Proteus mirabilis 3-dehydroquinate synthase (aroB) [B4F0B1]

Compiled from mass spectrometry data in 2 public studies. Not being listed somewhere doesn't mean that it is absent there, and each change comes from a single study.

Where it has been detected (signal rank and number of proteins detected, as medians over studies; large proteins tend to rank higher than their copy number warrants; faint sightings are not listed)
biofilm (Proteus mirabilis with Escherichia coli) [no. 1100 of 5300 (1 study)]
biofilm (Proteus mirabilis with Escherichia coli with Enterococcus faecalis) [no. 1200 of 5700 (1 study)]
cultured cells [no. 700 of 1700 (1 study)]
biofilm (Proteus mirabilis with Enterococcus faecalis) [no. 1300 of 5000 (1 study)]